## ABCF2 (ATP-binding cassette sub-family F member 2) in Bos taurus

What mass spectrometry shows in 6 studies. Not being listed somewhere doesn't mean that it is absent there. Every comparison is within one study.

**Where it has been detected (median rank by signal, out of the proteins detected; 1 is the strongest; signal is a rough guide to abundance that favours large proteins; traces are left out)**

- MDBK cells: no. 820 of 3100 (1 study)
- MDBK cells (Bos taurus with Caprine alphaherpesvirus 1): no. 820 of 3100 (1 study)
- granulosa cells: no. 970 of 4100 (1 study)
- myoblasts: no. 1400 of 4800 (1 study)
- blastocyst: no. 960 of 2200 (2 studies, 950 to 980)
- 4-6 cell embryo: no. 960 of 1600 (1 study)
- 8-12 cell embryo: no. 1100 of 1600 (1 study)
- rumen epithelium: no. 2000 of 3000 (1 study)

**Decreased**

- conventional differentiation medium vs undifferentiated myoblasts in myoblast medium — primary bovine myoblast lines derived from skeletal muscle and expanded in culture — 2.1-fold (n=2)